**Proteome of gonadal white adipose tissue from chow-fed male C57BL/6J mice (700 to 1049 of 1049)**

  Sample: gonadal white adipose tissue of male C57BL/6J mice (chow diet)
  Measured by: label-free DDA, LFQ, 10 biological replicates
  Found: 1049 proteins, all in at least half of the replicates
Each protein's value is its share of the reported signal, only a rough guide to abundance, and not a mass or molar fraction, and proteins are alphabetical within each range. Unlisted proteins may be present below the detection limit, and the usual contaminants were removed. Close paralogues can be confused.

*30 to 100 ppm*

| gene | description |
| --- | --- |
| Aars1 | Alanine--tRNA ligase, cytoplasmic |
| Abhd12 | Lysophosphatidylserine lipase ABHD12 |
| Abhd16a | Phosphatidylserine lipase ABHD16A |
| Abhd5 | 1-acylglycerol-3-phosphate O-acyltransferase ABHD5 |
| Acot2 | Acyl-coenzyme A thioesterase 2, mitochondrial |
| Agpat1 | 1-acyl-sn-glycerol-3-phosphate acyltransferase alpha |
| Akap12 | A-kinase anchor protein 12 |
| Akr1b10 | aldose reductase |
| Aldob | Fructose-bisphosphate aldolase B |
| Ambp | Protein AMBP |
| Ap2b1 | AP-2 complex subunit beta |
| Arhgdib | Rho GDP-dissociation inhibitor 2 |
| Arpc4 | Actin-related protein 2/3 complex subunit 4 |
| Atox1 | Copper transport protein ATOX1 |
| Atp1b1 | Sodium/potassium-transporting ATPase subunit beta-1 |
| Atp6v1f | V-type proton ATPase subunit F |
| Atp6v1h | V-type proton ATPase subunit H |
| Bhmt | Betaine--homocysteine S-methyltransferase 1 |
| C1qtnf9 | Complement C1q and tumor necrosis factor-related protein 9 |
| Cachd1 | VWFA and cache domain-containing protein 1 |
| Carhsp1 | Calcium-regulated heat stable protein 1 |
| Ccdc47 | PAT complex subunit CCDC47 |
| Ckm | Creatine kinase M-type |
| Clta | Clathrin light chain A |
| Cma1 | Chymase |
| Cotl1 | Coactosin-like protein |
| Cpq | Carboxypeptidase Q |
| Crat | Carnitine O-acetyltransferase |
| Crip2 | Cysteine-rich protein 2 |
| Cryz | Quinone oxidoreductase |
| Csnk2b | Casein kinase II subunit beta |
| Ctsz | Cathepsin Z |
| Dars1 | Aspartate--tRNA ligase, cytoplasmic |
| Ddah2 | Putative hydrolase DDAH2 |
| Dnajb11 | DnaJ homolog subfamily B member 11 |
| Dstn | Destrin |
| Emc3 | ER membrane protein complex subunit 3 |
| Entpd1 | Ectonucleoside triphosphate diphosphohydrolase 1 |
| Epb41l2 | Band 4.1-like protein 2 |
| Gale | UDP-glucose 4-epimerase |
| Gba1 | Lysosomal acid glucosylceramidase |
| Gmfb | Glia maturation factor beta |
| Gna11 | Guanine nucleotide-binding protein subunit alpha-11 |
| H2-Q10 | H-2 class I histocompatibility antigen, Q10 alpha chain |
| Hnrnpa1 | Heterogeneous nuclear ribonucleoprotein A1 |
| Hnrnpab | Heterogeneous nuclear ribonucleoprotein A/B |
| Hnrnpd | Heterogeneous nuclear ribonucleoprotein D0 |
| Hnrnpf | Heterogeneous nuclear ribonucleoprotein F |
| Hnrnpu | Heterogeneous nuclear ribonucleoprotein U |
| Iah1 | Isoamyl acetate-hydrolyzing esterase 1 homolog |
| Ifitm3 | Interferon-induced transmembrane protein 3 |
| Impa1 | Inositol monophosphatase 1 |
| Itga5 | Integrin alpha-5 |
| Itih1 | Inter-alpha-trypsin inhibitor heavy chain H1 |
| Itih3 | Inter-alpha-trypsin inhibitor heavy chain H3 |
| L3hypdh | Trans-L-3-hydroxyproline dehydratase |
| Lactb2 | Endoribonuclease LACTB2 |
| Lasp1 | LIM and SH3 domain protein 1 |
| Mecr | Enoyl-[acyl-carrier-protein] reductase, mitochondrial |
| Mfap5 | Microfibrillar-associated protein 5 |
| Mfge8 | Lactadherin |
| Mme | Neprilysin |
| Msra | Mitochondrial peptide methionine sulfoxide reductase |
| Mtatp8 | ATP synthase F(0) complex subunit 8 |
| Mtch2 | Mitochondrial carrier homolog 2 |
| Mtpn | Myotrophin |
| Mup1 |  |
| Naga | Alpha-N-acetylgalactosaminidase |
| Nans | N-acetylneuraminate-9-phosphate synthase |
| Naxe | NAD(P)H-hydrate epimerase |
| Ndufa13 | NADH dehydrogenase [ubiquinone] 1 alpha subcomplex subunit 13 |
| Nit2 | Omega-amidase NIT2 |
| Nln | Neurolysin, mitochondrial |
| Nsdhl | Sterol-4-alpha-carboxylate 3-dehydrogenase, decarboxylating |
| Ola1 | Obg-like ATPase 1 |
| Pea15 | Astrocytic phosphoprotein PEA-15 |
| Phpt1 | 14 kDa phosphohistidine phosphatase |
| Plscr3 | Phospholipid scramblase 3 |
| Podxl | Podocalyxin |
| Pon1 | Serum paraoxonase/arylesterase 1 |
| Ppa2 | Inorganic pyrophosphatase 2, mitochondrial |
| Prkar2b | cAMP-dependent protein kinase type II-beta regulatory subunit |
| Psmb1 | Proteasome subunit beta type-1 |
| Psmb2 | Proteasome subunit beta type-2 |
| Rab5c/Rab5b | Ras-related protein Rab-5C |
| Rbp4 | Retinol-binding protein 4 |
| Rpl15 | Large ribosomal subunit protein eL15 |
| Rpl17 | Large ribosomal subunit protein uL22 |
| Rpl22 | Large ribosomal subunit protein eL22 |
| Rpl27 | Large ribosomal subunit protein eL27 |
| Rpl30 | Large ribosomal subunit protein eL30 |
| Rpl9 | Large ribosomal subunit protein uL6 |
| Rps11 | Small ribosomal subunit protein uS17 |
| Rps3a | Small ribosomal subunit protein eS1 |
| Rps5 | Small ribosomal subunit protein uS7 |
| Rsu1 | Ras suppressor protein 1 |
| Selenof | Selenoprotein F |
| Septin2 | Septin-2 |
| Septin7 | Septin-7 |
| Serpinb9 | Leukocyte elastase inhibitor |
| Serpind1 | Heparin cofactor 2 |
| Sh3bgrl3 | SH3 domain-binding glutamic acid-rich-like protein 3 |
| Siglec1 | Sialoadhesin |
| Slc25a3 | Solute carrier family 25 member 3 |
| Sod3 | Extracellular superoxide dismutase [Cu-Zn] |
| Sqor | Sulfide:quinone oxidoreductase, mitochondrial |
| Srm | Spermidine synthase |
| Stim1 | Stromal interaction molecule 1 |
| Stom | Stomatin |
| Sts | Steryl-sulfatase |
| Sucla2 | Succinate--CoA ligase [ADP-forming] subunit beta, mitochondrial |
| Suclg2 | Succinate--CoA ligase [GDP-forming] subunit beta, mitochondrial |
| Surf4 | Surfeit locus protein 4 |
| Tapbp | Tapasin |
| Tep1 | Telomerase protein component 1 |
| Tm9sf4 | Transmembrane 9 superfamily member 4 |
| Tmem120a | Transmembrane protein 120A |
| Tor1aip1 | Torsin-1A-interacting protein 1 |
| Tpm2 | Tropomyosin beta chain |
| Tppp3 | Tubulin polymerization-promoting protein family member 3 |
| Ugt1a6 | UDP-glucuronosyltransferase 1A6 |
| Upk3b | Uroplakin-3b |
| Vps26a | Vacuolar protein sorting-associated protein 26A |
| Vps29 | Vacuolar protein sorting-associated protein 29 |
| Zmpste24 | CAAX prenyl protease 1 homolog |

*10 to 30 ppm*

| gene | description |
| --- | --- |
| Abat | 4-aminobutyrate aminotransferase, mitochondrial |
| Abcb6 | ATP-binding cassette sub-family B member 6 |
| Abracl | Costars family protein ABRACL |
| Acad10 | Acyl-CoA dehydrogenase family member 10 |
| Actr2 | Actin-related protein 2 |
| Acy3 | N-acyl-aromatic-L-amino acid amidohydrolase (carboxylate-forming) |
| Acyp2 | Acylphosphatase-2 |
| Adsl | Adenylosuccinate lyase |
| Akr1c13 | Aldo-keto reductase family 1 member C13 |
| Akr1e2 | 1,5-anhydro-D-fructose reductase |
| Akr7a2 | Aflatoxin B1 aldehyde reductase member 2 |
| Aldh1a2 | Retinal dehydrogenase 2 |
| Aldh5a1 | Succinate-semialdehyde dehydrogenase, mitochondrial |
| Aox1 | Aldehyde oxidase 1 |
| Apex1 | DNA repair nuclease/redox regulator APEX1 |
| Apip | Methylthioribulose-1-phosphate dehydratase |
| Arg1 | Arginase-1 |
| Arl6ip5 | PRA1 family protein 3 |
| Arpc1b | Actin-related protein 2/3 complex subunit 1B |
| Arpc2 | Actin-related protein 2/3 complex subunit 2 |
| Arpc5 | Actin-related protein 2/3 complex subunit 5 |
| Atp6v1d | V-type proton ATPase subunit D |
| Atp9a | Probable phospholipid-transporting ATPase IIA |
| Bche | Cholinesterase |
| C4bpa | C4b-binding protein |
| C7 | Complement component C7 |
| C8g | Complement component C8 gamma chain |
| Cald1 | Caldesmon 1 |
| Capg | Macrophage-capping protein |
| Capn2 | Calpain-2 catalytic subunit |
| Cbr3 | Carbonyl reductase [NADPH] 3 |
| Cbx3 | Chromobox protein homolog 3 |
| Cfl2 | Cofilin-2 |
| Clec3b | Tetranectin |
| Clpp | ATP-dependent Clp protease proteolytic subunit, mitochondrial |
| Cmpk1 | UMP-CMP kinase |
| Coro1a | Coronin-1A |
| Coro1b | Coronin-1B |
| Crk | Adapter molecule crk |
| Cryl1 | Lambda-crystallin homolog |
| Ctsl | Procathepsin L |
| Cyp2d22 | Cytochrome P450 |
| Czib | CXXC motif containing zinc binding protein |
| Dync1h1 | Cytoplasmic dynein 1 heavy chain 1 |
| Dynll1 | Dynein light chain 1, cytoplasmic |
| Dysf | Dysferlin |
| Echdc1 | Ethylmalonyl-CoA decarboxylase |
| Echdc3 | Enoyl-CoA hydratase domain-containing protein 3, mitochondrial |
| Eif4e | Eukaryotic translation initiation factor 4E |
| Eml2 | Echinoderm microtubule-associated protein-like 2 |
| Ero1a | ERO1-like protein alpha |
| F12 | Coagulation factor XII |
| Fahd2a | Oxaloacetate tautomerase Fahd2a, mitochondrial |
| Fam234a | Protein FAM234A |
| Fkbp3 | Peptidyl-prolyl cis-trans isomerase FKBP3 |
| Gars1 | Glycine--tRNA ligase |
| Gclc | Glutamate--cysteine ligase catalytic subunit |
| Gfus | GDP-L-fucose synthase |
| Glb1l2 | Beta-galactosidase-1-like protein 2 |
| Glrx5 | Glutaredoxin-related protein 5, mitochondrial |
| Got1 | Aspartate aminotransferase, cytoplasmic |
| Gpat3 | Glycerol-3-phosphate acyltransferase 3 |
| Gpd1l | Glycerol-3-phosphate dehydrogenase 1-like protein |
| Gstm4 | Glutathione S-transferase Mu 4 |
| Gstt1 | Glutathione S-transferase theta-1 |
| Hbb-y | Hemoglobin subunit epsilon-Y2 |
| Hdhd2 | Haloacid dehalogenase-like hydrolase domain-containing protein 2 |
| Hnmt | Histamine N-methyltransferase |
| Ide | Insulin-degrading enzyme |
| Idi1 | Isopentenyl-diphosphate Delta-isomerase 1 |
| Igkv10-95 | Ig kappa chain V-V region HP 124E1 |
| Igkv17-127 | Immunoglobulin kappa variable 17-127 |
| Il1rap | Interleukin-1 receptor accessory protein |
| Iqgap1 | Ras GTPase-activating-like protein IQGAP1 |
| Itga1 | Integrin alpha-1 |
| Itgam | Integrin alpha-M |
| Itih4 | Inter alpha-trypsin inhibitor, heavy chain 4 |
| Itm2b | Integral membrane protein 2B |
| Kpnb1 | Importin subunit beta-1 |
| Lamtor5 | Ragulator complex protein LAMTOR5 |
| Lss | Lanosterol synthase |
| Lypla1 | Acyl-protein thioesterase 1 |
| Mapk1 | Mitogen-activated protein kinase 1 |
| Marcks | Myristoylated alanine-rich C-kinase substrate |
| Mpst | 3-mercaptopyruvate sulfurtransferase |
| Mup20 | Major urinary protein 20 |
| Mydgf | Myeloid-derived growth factor |
| Nars1 | Asparagine--tRNA ligase, cytoplasmic |
| Naxd | ATP-dependent (S)-NAD(P)H-hydrate dehydratase |
| Ndufa9 | NADH dehydrogenase [ubiquinone] 1 alpha subcomplex subunit 9, mitochondrial |
| Ndufb10 | NADH dehydrogenase [ubiquinone] 1 beta subcomplex subunit 10 |
| Nipsnap2 | Protein NipSnap homolog 2 |
| Nipsnap3b | Protein NipSnap homolog 3B |
| Nqo2 | Ribosyldihydronicotinamide dehydrogenase [quinone] |
| Nudt2 | Bis(5'-nucleosyl)-tetraphosphatase [asymmetrical] |
| Nudt7 | Peroxisomal coenzyme A diphosphatase NUDT7 |
| Nutf2 | Nuclear transport factor 2 |
| Ostf1 | Osteoclast-stimulating factor 1 |
| P01843 | Ig lambda-1 chain C region |
| P18528 | Ig heavy chain V region 6.96 |
| Pa2g4 | Proliferation-associated protein 2G4 |
| Pafah1b2 | Platelet-activating factor acetylhydrolase IB subunit alpha2 |
| Pepd | Xaa-Pro dipeptidase |
| Pgm2 | Phosphopentomutase |
| Pgp | Glycerol-3-phosphate phosphatase |
| Pitrm1 | Presequence protease, mitochondrial |
| Plbd2 | Putative phospholipase B-like 2 |
| Plcd1 | 1-phosphatidylinositol 4,5-bisphosphate phosphodiesterase delta-1 |
| Plpbp | Pyridoxal phosphate homeostasis protein |
| Pls3 | Plastin-3 |
| Pltp | Phospholipid transfer protein |
| Ppp1r1a | Protein phosphatase 1 regulatory subunit 1A |
| Psmb5 | Proteasome subunit beta type-5 |
| Psmb8 | Proteasome subunit beta type-8 |
| Psmc2 | 26S proteasome regulatory subunit 7 |
| Psmd6 | 26S proteasome non-ATPase regulatory subunit 6 |
| Ptpa | Serine/threonine-protein phosphatase 2A activator |
| Ptpn11 | Tyrosine-protein phosphatase non-receptor type 11 |
| QNG1 | Queuosine 5'-phosphate N-glycosylase/hydrolase |
| Rab18 | Ras-related protein Rab-18 |
| Rab1a | Ras-related protein Rab-1A |
| Rad23b | UV excision repair protein RAD23 homolog B |
| Rbp1 | Retinol-binding protein 1 |
| Rexo2 | Oligoribonuclease, mitochondrial |
| Rhoa/Rhoc | Transforming protein RhoA |
| Rida | 2-iminobutanoate/2-iminopropanoate deaminase |
| Rpe | Ribulose-phosphate 3-epimerase |
| Rpl10/Rpl10l | Large ribosomal subunit protein uL16 |
| Rpl36 | Large ribosomal subunit protein eL36 |
| Rpl8 | Large ribosomal subunit protein uL2 |
| Rps19 | Small ribosomal subunit protein eS19 |
| Rps24 | Small ribosomal subunit protein eS24 |
| Rps7 | Small ribosomal subunit protein eS7 |
| Sars1 | Serine--tRNA ligase, cytoplasmic |
| Selenop | Selenoprotein P |
| Septin8 | Septin-8 |
| Serbp1 | SERPINE1 mRNA-binding protein 1 |
| Serpina3n | Serine (or cysteine) peptidase inhibitor, clade A, member 3N |
| Serpinb1a | Leukocyte elastase inhibitor A |
| Smpdl3b | Acid sphingomyelinase-like phosphodiesterase 3b |
| Sorbs1 | Sorbin and SH3 domain-containing protein 1 |
| Stab1 | Stabilin-1 |
| Sumo2/Sumo3 | Small ubiquitin-related modifier 2 |
| Syap1 | Synapse-associated protein 1 |
| Tbl2 | Transducin beta-like protein 2 |
| Thnsl2 | Threonine synthase-like 2 |
| Thop1 | Thimet oligopeptidase |
| Tpmt | Thiopurine S-methyltransferase |
| Ttc38 | Tetratricopeptide repeat protein 38 |
| Txndc12 | Thioredoxin domain-containing protein 12 |
| Txnrd1 | Thioredoxin reductase 1, cytoplasmic |
| Uap1 | UDP-N-acetylhexosamine pyrophosphorylase |
| Ubqln1 | Ubiquilin-1 |
| Ugp2 | UTP--glucose-1-phosphate uridylyltransferase |
| Urod | Uroporphyrinogen decarboxylase |
| Usp14 | Ubiquitin carboxyl-terminal hydrolase 14 |

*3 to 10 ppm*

| gene | protein |
| --- | --- |
| Acp1 | Low molecular weight phosphotyrosine protein phosphatase |
| Acsf2 | Medium-chain acyl-CoA ligase ACSF2, mitochondrial |
| Ahnak2 |  |
| Aifm1 | Apoptosis-inducing factor 1, mitochondrial |
| Aldh1a3 | Retinaldehyde dehydrogenase 3 |
| Amy1 | Alpha-amylase 1 |
| Arpc3 | Actin-related protein 2/3 complex subunit 3 |
| B2m | Beta-2-microglobulin |
| Bcam | Basal cell adhesion molecule |
| C5 | Complement C5 |
| Camk2d | Calcium/calmodulin-dependent protein kinase type II subunit delta |
| Cct2 | T-complex protein 1 subunit beta |
| Cct4 | T-complex protein 1 subunit delta |
| Cfp | Properdin |
| Coro1c | Coronin-1C |
| Crot | Peroxisomal carnitine O-octanoyltransferase |
| Cth | Cystathionine gamma-lyase |
| Ctss | Cathepsin S |
| Cttn | Src substrate cortactin |
| Dsp | Desmoplakin |
| Echdc2 | Enoyl-CoA hydratase domain-containing protein 2, mitochondrial |
| Eno3 | Beta-enolase |
| Fcgbpl1 | Mucin-2 |
| Fdps | Farnesyl pyrophosphate synthase |
| Fermt2 | Fermitin family homolog 2 |
| Gns | N-acetylglucosamine-6-sulfatase |
| Gpt2 | Alanine aminotransferase 2 |
| Hacl1 | 2-hydroxyacyl-CoA lyase 1 |
| Hars1 | Histidine--tRNA ligase, cytoplasmic |
| Hspa1a/Hspa1b | Heat shock 70 kDa protein 1A |
| Inpp1 | Inositol polyphosphate 1-phosphatase |
| Klkb1 | Plasma kallikrein |
| Kyat3 | Kynurenine--oxoglutarate transaminase 3 |
| Lgals7 | Galectin-7 |
| Lzic | Protein LZIC |
| Manf | Mesencephalic astrocyte-derived neurotrophic factor |
| Me2 | NAD-dependent malic enzyme, mitochondrial |
| Mpi | Mannose-6-phosphate isomerase |
| Mrpl12 | Large ribosomal subunit protein bL12m |
| Mthfd1 | C-1-tetrahydrofolate synthase, cytoplasmic |
| Ndufa8 | NADH dehydrogenase [ubiquinone] 1 alpha subcomplex subunit 8 |
| Nherf1 | Na(+)/H(+) exchange regulatory cofactor NHE-RF1 |
| Nit1 | Deaminated glutathione amidase |
| Nucb2 | Nucleobindin-2 |
| Parp3 | Protein mono-ADP-ribosyltransferase PARP3 |
| Pck2 | Phosphoenolpyruvate carboxykinase [GTP], mitochondrial |
| Pdap1 | 28 kDa heat- and acid-stable phosphoprotein |
| Pglyrp2 | N-acetylmuramoyl-L-alanine amidase |
| Pgm3 | Phosphoacetylglucosamine mutase |
| Pnpla2 | Patatin-like phospholipase domain-containing protein 2 |
| Prcp | Lysosomal Pro-X carboxypeptidase |
| Prorsd1 | Prolyl-tRNA synthetase associated domain-containing protein 1 |
| Ptbp1 | Polypyrimidine tract-binding protein 1 |
| Ptgr1 | Prostaglandin reductase 1 |
| Rbbp9 | Serine hydrolase RBBP9 |
| S100a4 | Protein S100-A4 |
| Scrn2 | Secernin-2 |
| Septin11/Septin6 | Septin-11 |
| Serpinf1 | Pigment epithelium-derived factor |
| Stx12 | Syntaxin-12 |
| Tars1 | Threonine--tRNA ligase 1, cytoplasmic |
| Twf2 | Twinfilin-2 |
| Uchl1 | Ubiquitin carboxyl-terminal hydrolase isozyme L1 |
| Vwa5a | von Willebrand factor A domain-containing protein 5A |
| Xpnpep3 | Xaa-Pro aminopeptidase 3 |

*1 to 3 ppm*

| gene name | name |
| --- | --- |
| Sdf2l1 | Stromal cell-derived factor 2-like protein 1 |
| Snd1 | Staphylococcal nuclease domain-containing protein 1 |

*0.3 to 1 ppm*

| gene name | protein name |
| --- | --- |
| Qsox1 | Sulfhydryl oxidase 1 |
| Svs2 |  |